AP2S1 AP-2 complex subunit sigma in Bos taurus

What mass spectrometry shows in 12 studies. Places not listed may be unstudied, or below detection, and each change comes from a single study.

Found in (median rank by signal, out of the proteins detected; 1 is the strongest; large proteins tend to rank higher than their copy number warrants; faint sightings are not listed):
  sperm — #510 of 2500 (1 study)
  submandibular gland — #900 of 3100 (1 study)
  granulosa cells — #1100 of 4100 (1 study)
  blastocyst — #1100 of 2300 (1 study)
  endometrial epithelial cells — #1100 of 1700 (1 study)
  arcuate nucleus — #1800 of 4300 (1 study)
  MDBK cells — #1600 of 3100 (1 study)
  MDBK cells (Bos taurus with Caprine alphaherpesvirus 1) — #1600 of 3100 (1 study)
  kidney — #2200 of 5200 (1 study)
  rumen epithelium — #1800 of 3000 (1 study)
  anterior pituitary — #2000 of 3800 (1 study)
  myoblasts — #2500 of 4800 (1 study)

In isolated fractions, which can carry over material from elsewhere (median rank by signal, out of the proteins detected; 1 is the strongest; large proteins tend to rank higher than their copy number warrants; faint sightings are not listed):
  rod outer segments, membranes — #790 of 2900 (1 study)